Dmel\CG13887 (Endoplasmic reticulum transmembrane protein), Drosophila melanogaster [Q9W0M4]

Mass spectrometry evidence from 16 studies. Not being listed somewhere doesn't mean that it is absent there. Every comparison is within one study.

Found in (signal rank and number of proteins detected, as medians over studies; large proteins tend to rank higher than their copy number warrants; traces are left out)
• prepupa  no. 280 of 6900 (1 study)
• S2R+ cells  no. 290 of 4200 (1 study)
• larva  no. 340 of 5100 (2 studies, 250 to 440)
• whole body  no. 430 of 4300 (2 studies, 300 to 570)
• embryo  no. 340 of 1600 (1 study)
• flight muscle  no. 480 of 2200 (1 study)
• testis  no. 820 of 5700 (1 study)
• head  no. 890 of 5300 (3 studies, 690 to 2200)
• midgut  no. 760 of 1900 (2 studies, 460 to 1100)

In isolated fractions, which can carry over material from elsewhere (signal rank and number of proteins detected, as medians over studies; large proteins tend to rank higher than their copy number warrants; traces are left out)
• L2-4 cells, membranes  no. 130 of 3900 (1 study)
• L2-4 cells, soluble nuclear extract  no. 140 of 3800 (1 study)
• L2-4 cells, final pellet  no. 160 of 3300 (1 study)
• L2-4 cells, chromatin  no. 220 of 3400 (1 study)
• Kc167 cells, nucleus  no. 300 of 3600 (1 study)
• L2-4 cells, cytoplasm  no. 390 of 3300 (1 study)

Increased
• indirect flight muscles of adult Drosophila melanogaster | salm knockdown vs wild type | 3.6× (n=2)

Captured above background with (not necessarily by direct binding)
• anti-FLAG pull-downs from Drosophila melanogaster OSCs expressing Shu-FLAG vs anti-FLAG pull-downs from Drosophila melanogaster OSCs expressing luciferase-FLAG | Shu-FLAG pull-down vs luciferase-FLAG pull-down | 4.9× (n=3)

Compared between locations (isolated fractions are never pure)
• Drosophila melanogaster | jump muscle vs flight muscle | 7.2× higher (n=2)